Dihydrodaidzein

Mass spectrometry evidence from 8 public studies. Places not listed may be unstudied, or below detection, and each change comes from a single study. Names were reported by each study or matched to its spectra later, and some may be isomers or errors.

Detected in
- feces (Mus musculus)  3 studies
- feces (Acinonyx jubatus)  1 study
- stool (Homo sapiens)  1 study
- feces (Homo sapiens)  1 study
- urine (Homo sapiens)  1 study
- feces (microbial community with Canis lupus)  1 study
- feces (microbial community with Nasua nasua)  1 study

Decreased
- colorectal adenoma vs healthy controls, in human feces: 45-fold (n=30)